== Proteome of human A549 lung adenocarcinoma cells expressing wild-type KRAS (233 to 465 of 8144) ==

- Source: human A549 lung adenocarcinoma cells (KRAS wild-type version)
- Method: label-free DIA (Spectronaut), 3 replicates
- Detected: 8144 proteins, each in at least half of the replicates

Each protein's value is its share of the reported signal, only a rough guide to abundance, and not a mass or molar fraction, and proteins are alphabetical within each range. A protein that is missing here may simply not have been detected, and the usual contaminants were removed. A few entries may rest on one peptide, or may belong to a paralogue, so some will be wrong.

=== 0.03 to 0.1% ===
AARS1 (Alanine--tRNA ligase, cytoplasmic) [P49588]; ACADVL (Very long-chain specific acyl-CoA dehydrogenase, mitochondrial) [P49748]; ACTA1 (Actin, alpha skeletal muscle) [P68133]; ACTR3 (Actin-related protein 3) [P61158]; ADSS2 (Adenylosuccinate synthetase isozyme 2) [P30520]; AHNAK2 (Protein AHNAK2) [Q8IVF2]; AHSA1 (Activator of 90 kDa heat shock protein ATPase homolog 1) [O95433]; AIFM1 (Apoptosis-inducing factor 1, mitochondrial) [O95831]; AKR1C1 (Aldo-keto reductase family 1 member C1) [Q04828]; ALDH3B1 (Aldehyde dehydrogenase family 3 member B1) [P43353]; ALDOC (Fructose-bisphosphate aldolase C) [P09972]; ANAPC2 (Anaphase-promoting complex subunit 2) [Q9UJX6]; ANP32B (Acidic leucine-rich nuclear phosphoprotein 32 family member B) [Q92688]; ANXA11 (Annexin A11) [P50995]; ANXA3 (Annexin A3) [P12429]; API5 (Apoptosis inhibitor 5) [Q9BZZ5]; APMAP (Adipocyte plasma membrane-associated protein) [Q9HDC9]; APRT (Adenine phosphoribosyltransferase) [P07741]; ARL6IP5 (PRA1 family protein 3) [O75915]; ARPC4 (Actin-related protein 2/3 complex subunit 4) [P59998]; ASNS (Asparagine synthetase [glutamine-hydrolyzing]) [P08243]; ASPH (Aspartyl/asparaginyl beta-hydroxylase) [Q12797]; ATIC (Bifunctional purine biosynthesis protein ATIC) [P31939]; ATP1A1 (Sodium/potassium-transporting ATPase subunit alpha-1) [P05023]; ATP5F1C (ATP synthase F(1) complex subunit gamma, mitochondrial) [P36542]; ATP5MF (ATP synthase F(0) complex subunit f, mitochondrial) [P56134]; ATP5MG (ATP synthase F(0) complex subunit g, mitochondrial) [O75964].
BLVRA (Biliverdin reductase A) [P53004]; BZW1 (eIF5-mimic protein 2) [Q7L1Q6]; CAD (Multifunctional protein CAD) [P27708]; CAND1 (Cullin-associated NEDD8-dissociated protein 1) [Q86VP6]; CAP1 (Adenylyl cyclase-associated protein 1) [Q01518]; CAPN1 (Calpain-1 catalytic subunit) [P07384]; CAPNS1 (Calpain small subunit 1) [P04632]; CAPZA1 (F-actin-capping protein subunit alpha-1) [P52907]; CAPZB (F-actin-capping protein subunit beta) [P47756]; CAV1 (Caveolin-1) [Q03135]; CAVIN1 (Caveolae-associated protein 1) [Q6NZI2]; CBR1 (Carbonyl reductase [NADPH] 1) [P16152]; CBR3 (Carbonyl reductase [NADPH] 3) [O75828]; CCAR2 (Cell cycle and apoptosis regulator protein 2) [Q8N163]; CCT5 (T-complex protein 1 subunit epsilon) [P48643]; CCT6A (T-complex protein 1 subunit zeta) [P40227]; CD151 (CD151 antigen) [P48509]; CD44 (CD44 antigen) [P16070]; CNDP2 (Cytosolic non-specific dipeptidase) [Q96KP4]; COL4A1 (Collagen alpha-1(IV) chain) [P02462]; COPS3 (COP9 signalosome complex subunit 3) [Q9UNS2]; COTL1 (Coactosin-like protein) [Q14019]; CRYBG3 (Very large A-kinase anchor protein) [Q68DQ2]; CS (Citrate synthase, mitochondrial) [O75390]; CSE1L (Exportin-2) [P55060]; CTNNA1 (Catenin alpha-1) [P35221]; CTPS1 (CTP synthase 1) [P17812].
CYB5B (Cytochrome b5 type B) [O43169]; DCTPP1 (dCTP pyrophosphatase 1) [Q9H773]; DDOST (Dolichyl-diphosphooligosaccharide--protein glycosyltransferase 48 kDa subunit) [P39656]; DDX3X (ATP-dependent RNA helicase DDX3X) [O00571]; DDX6 (Probable ATP-dependent RNA helicase DDX6) [P26196]; DYNC1H1 (Cytoplasmic dynein 1 heavy chain 1) [Q14204]; ECH1 (Delta(3,5)-Delta(2,4)-dienoyl-CoA isomerase, mitochondrial) [Q13011]; EEF1A2 (Elongation factor 1-alpha 2) [Q05639]; EEF1B2 (Elongation factor 1-beta) [P24534]; EHD2 (EH domain-containing protein 2) [Q9NZN4]; EIF2S2 (Eukaryotic translation initiation factor 2 subunit 2) [P20042]; EIF3B (Eukaryotic translation initiation factor 3 subunit B) [P55884]; EIF3C (Eukaryotic translation initiation factor 3 subunit C) [Q99613]; EIF3K (Eukaryotic translation initiation factor 3 subunit K) [Q9UBQ5]; EIF3L (Eukaryotic translation initiation factor 3 subunit L) [Q9Y262]; EIF3M (Eukaryotic translation initiation factor 3 subunit M) [Q7L2H7]; EIF6 (Eukaryotic translation initiation factor 6) [P56537]; EPHX1 (Epoxide hydrolase 1) [P07099]; ESYT1 (Extended synaptotagmin-1) [Q9BSJ8]; ETF1 (Eukaryotic peptide chain release factor subunit 1) [P62495]; EZR (Ezrin) [P15311]; FARSA (Phenylalanine--tRNA ligase alpha subunit) [Q9Y285]; FAU (Ubiquitin-like FUBI-ribosomal protein eS30 fusion protein) [P62861]; FKBP3 (Peptidyl-prolyl cis-trans isomerase FKBP3) [Q00688]; FKBP4 (Peptidyl-prolyl cis-trans isomerase FKBP4) [Q02790]; FUBP1 (Far upstream element-binding protein 1) [Q96AE4]; G3BP1 (Ras GTPase-activating protein-binding protein 1) [Q13283].
GANAB (Neutral alpha-glucosidase AB) [Q14697]; GARS1 (Glycine--tRNA ligase) [P41250]; GCN1 (Stalled ribosome sensor GCN1) [Q92616]; GSTO1 (Glutathione S-transferase omega-1) [P78417]; H1-5 (Histone H1.5) [P16401]; HACD3 (Very-long-chain (3R)-3-hydroxyacyl-CoA dehydratase 3) [Q9P035]; HADHA (Trifunctional enzyme subunit alpha, mitochondrial) [P40939]; HADHB (Trifunctional enzyme subunit beta, mitochondrial) [P55084]; HARS1 (Histidine--tRNA ligase, cytoplasmic) [P12081]; HAS1 (Hyaluronan synthase 1) [Q92839]; HDLBP (Vigilin) [Q00341]; HMGB1 (High mobility group protein B1) [P09429]; HMGCS1 (Hydroxymethylglutaryl-CoA synthase, cytoplasmic) [Q01581]; HMOX1 (Heme oxygenase 1) [P09601]; HNRNPA2B1 (Heterogeneous nuclear ribonucleoproteins A2/B1) [P22626]; HNRNPC (Heterogeneous nuclear ribonucleoproteins C1/C2) [P07910]; HNRNPD (Heterogeneous nuclear ribonucleoprotein D0) [Q14103]; HNRNPM (Heterogeneous nuclear ribonucleoprotein M) [P52272]; HNRNPR (Heterogeneous nuclear ribonucleoprotein R) [O43390]; HPRT1 (Hypoxanthine-guanine phosphoribosyltransferase) [P00492]; IARS1 (Isoleucine--tRNA ligase, cytoplasmic) [P41252]; ILF3 (Interleukin enhancer-binding factor 3) [Q12906]; IPO5 (Importin-5) [O00410]; IQGAP1 (Ras GTPase-activating-like protein IQGAP1) [P46940]; KARS1 (Lysine--tRNA ligase) [Q15046]; KPNA2 (Importin subunit alpha-1) [P52292]; LAMP2 (Lysosome-associated membrane glycoprotein 2) [P13473].
LASP1 (LIM and SH3 domain protein 1) [Q14847]; LMNA (Prelamin-A/C) [P02545]; LONP1 (Lon protease homolog, mitochondrial) [P36776]; MAN2C1 (Alpha-mannosidase 2C1) [Q9NTJ4]; MAP4 (Microtubule-associated protein 4) [P27816]; MAPRE1 (Microtubule-associated protein RP/EB family member 1) [Q15691]; MCM2 (DNA replication licensing factor MCM2) [P49736]; MCM3 (DNA replication licensing factor MCM3) [P25205]; MCM4 (DNA replication licensing factor MCM4) [P33991]; MIF (Macrophage migration inhibitory factor) [P14174]; MT-CO2 (Cytochrome c oxidase subunit 2) [P00403]; MYH10 (Myosin-10) [P35580]; MYL6 (Myosin light polypeptide 6) [P60660]; MYOF (Myoferlin) [Q9NZM1]; NAMPT (Nicotinamide phosphoribosyltransferase) [P43490]; NAP1L4 (Nucleosome assembly protein 1-like 4) [Q99733]; NARS1 (Asparagine--tRNA ligase, cytoplasmic) [O43776]; NDUFA4 (Cytochrome c oxidase subunit NDUFA4) [O00483]; NME1 (Nucleoside diphosphate kinase A) [P15531]; NPEPPS (Puromycin-sensitive aminopeptidase) [P55786]; PAFAH1B1 (Platelet-activating factor acetylhydrolase IB subunit beta) [P43034]; PCBP3 (Poly(rC)-binding protein 3) [P57721]; PDXK (Pyridoxal kinase) [O00764]; PFAS (Phosphoribosylformylglycinamidine synthase) [O15067]; PGRMC1 (Membrane-associated progesterone receptor component 1) [O00264]; PGRMC2 (Membrane-associated progesterone receptor component 2) [O15173]; PHGDH (D-3-phosphoglycerate dehydrogenase) [O43175].
PLP2 (Proteolipid protein 2) [Q04941]; PON2 (Serum paraoxonase/arylesterase 2) [Q15165]; POR (NADPH--cytochrome P450 reductase) [P16435]; PPP2CB (Serine/threonine-protein phosphatase 2A catalytic subunit beta isoform) [P62714]; PPP2R1A (Serine/threonine-protein phosphatase 2A 65 kDa regulatory subunit A alpha isoform) [P30153]; PRKCSH (Glucosidase 2 subunit beta) [P14314]; PRKDC (DNA-dependent protein kinase catalytic subunit) [P78527]; PSAP (Prosaposin) [P07602]; PSAT1 (Phosphoserine aminotransferase) [Q9Y617]; PSMA3 (Proteasome subunit alpha type-3) [P25788]; PSMA4 (Proteasome subunit alpha type-4) [P25789]; PSMB1 (Proteasome subunit beta type-1) [P20618]; PSMC6 (26S proteasome regulatory subunit 10B) [P62333]; PSMD11 (26S proteasome non-ATPase regulatory subunit 11) [O00231]; PSMD13 (26S proteasome non-ATPase regulatory subunit 13) [Q9UNM6]; PSME1 (Proteasome activator complex subunit 1) [Q06323]; PTBP1 (Polypyrimidine tract-binding protein 1) [P26599]; PTMA (Prothymosin alpha) [P06454]; RAB5C (Ras-related protein Rab-5C) [P51148]; RAB7A (Ras-related protein Rab-7a) [P51149]; RANBP1 (Ran-specific GTPase-activating protein) [P43487]; RAP1B (Ras-related protein Rap-1b) [P61224]; RARS1 (Arginine--tRNA ligase, cytoplasmic) [P54136]; RBBP4 (Histone-binding protein RBBP4) [Q09028]; RHOC (Rho-related GTP-binding protein RhoC) [P08134]; RPL10A (Large ribosomal subunit protein uL1) [P62906]; RPL18A (Large ribosomal subunit protein eL20) [Q02543].
RPL21 (Large ribosomal subunit protein eL21) [P46778]; RPL24 (Large ribosomal subunit protein eL24) [P83731]; RPL28 (Large ribosomal subunit protein eL28) [P46779]; RPL30 (Large ribosomal subunit protein eL30) [P62888]; RPL32 (Large ribosomal subunit protein eL32) [P62910]; RPL34 (Large ribosomal subunit protein eL34) [P49207]; RPL35A (Large ribosomal subunit protein eL33) [P18077]; RPL36A (Large ribosomal subunit protein eL42) [P83881]; RPL38 (Large ribosomal subunit protein eL38) [P63173]; RPL5 (Large ribosomal subunit protein uL18) [P46777]; RPL9 (Large ribosomal subunit protein uL6) [P32969]; RPLP1 (Large ribosomal subunit protein P1) [P05386]; RPN2 (Dolichyl-diphosphooligosaccharide--protein glycosyltransferase subunit 2) [P04844]; RPS11 (Small ribosomal subunit protein uS17) [P62280]; RPS17 (Small ribosomal subunit protein eS17) [P08708]; RPS20 (Small ribosomal subunit protein uS10) [P60866]; RPS23 (Small ribosomal subunit protein uS12) [P62266]; RPS24 (Small ribosomal subunit protein eS24) [P62847]; RPS27L (Ribosomal protein eS27-like) [Q71UM5]; RUVBL2 (RuvB-like 2) [Q9Y230]; S100A10 (Protein S100-A10) [P60903]; S100A4 (Protein S100-A4) [P26447]; SEC23A (Protein transport protein Sec23A) [Q15436]; SEPTIN2 (Septin-2) [Q15019]; SEPTIN9 (Septin-9) [Q9UHD8]; SF3B3 (Splicing factor 3B subunit 3) [Q15393]; SFXN1 (Sideroflexin-1) [Q9H9B4].
SKP1 (S-phase kinase-associated protein 1) [P63208]; SLC1A5 (Neutral amino acid transporter B(0)) [Q15758]; SLC25A11 (Mitochondrial 2-oxoglutarate/malate carrier protein) [Q02978]; SND1 (Staphylococcal nuclease domain-containing protein 1) [Q7KZF4]; SNRPD3 (Small nuclear ribonucleoprotein Sm D3) [P62318]; SPTAN1 (Spectrin alpha chain, non-erythrocytic 1) [Q13813]; SRSF2 (Serine/arginine-rich splicing factor 2) [Q01130]; SRSF6 (Serine/arginine-rich splicing factor 6) [Q13247]; SSB (Lupus La protein) [P05455]; SSR4 (Translocon-associated protein subunit delta) [P51571]; ST13 (Hsc70-interacting protein) [P50502]; STOML2 (Stomatin-like protein 2, mitochondrial) [Q9UJZ1]; SURF4 (Surfeit locus protein 4) [O15260]; TARS1 (Threonine--tRNA ligase 1, cytoplasmic) [P26639]; TCP1 (T-complex protein 1 subunit alpha) [P17987]; TGM2 (Protein-glutamine gamma-glutamyltransferase 2) [P21980]; TLN1 (Talin-1) [Q9Y490]; TMEM109 (Voltage-gated monoatomic cation channel TMEM109) [Q9BVC6]; TMPO; TMX1 (Thioredoxin-related transmembrane protein 1) [Q9H3N1]; TNPO1 (Transportin-1) [Q92973]; TOMM40 (Mitochondrial import receptor subunit TOM40 homolog) [O96008]; TP53I3 (Quinone oxidoreductase PIG3) [Q53FA7]; TRAP1 (Heat shock protein 75 kDa, mitochondrial) [Q12931]; TRIM28 (Transcription intermediary factor 1-beta) [Q13263]; TUBA4A (Tubulin alpha-4A chain) [P68366]; TUBB6 (Tubulin beta-6 chain) [Q9BUF5].
TUFM (Elongation factor Tu, mitochondrial) [P49411]; TXNRD2 (Thioredoxin reductase 2, mitochondrial) [Q9NNW7]; UBA2 (SUMO-activating enzyme subunit 2) [Q9UBT2]; UBE2V1 (Ubiquitin-conjugating enzyme E2 variant 1) [Q13404]; UQCRC2 (Cytochrome b-c1 complex subunit 2, mitochondrial) [P22695]; USP5 (Ubiquitin carboxyl-terminal hydrolase 5) [P45974]; VAPA (Vesicle-associated membrane protein-associated protein A) [Q9P0L0]; VAT1 (Synaptic vesicle membrane protein VAT-1 homolog) [Q99536]; VCL (Vinculin) [P18206]; VDAC2 (Non-selective voltage-gated ion channel VDAC2) [P45880]; VDAC3 (Non-selective voltage-gated ion channel VDAC3) [Q9Y277]; VPS26A (Vacuolar protein sorting-associated protein 26A) [O75436]; WASH2P (WAS protein family homolog 2) [Q6VEQ5]; WDR1 (WD repeat-containing protein 1) [O75083]; XPO1 (Exportin-1) [O14980]; XRCC5 (X-ray repair cross-complementing protein 5) [P13010]; XRCC6 (X-ray repair cross-complementing protein 6) [P12956].